Title: Water stress-inducible protein Rab21 (RAB21), Oryza sativa

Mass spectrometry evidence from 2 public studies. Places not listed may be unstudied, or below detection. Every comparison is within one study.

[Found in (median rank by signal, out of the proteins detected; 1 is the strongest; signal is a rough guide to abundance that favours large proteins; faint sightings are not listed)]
  leaf; rank 4100 of 7500 (1 study)

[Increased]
  150 mM NaCl (12 h) vs untreated, in leaves of two-week-old hydroponically grown rice plants: 15-fold (n=3)

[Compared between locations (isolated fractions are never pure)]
  seed vs leaf, in Oryza sativa: 98-fold higher (n=3)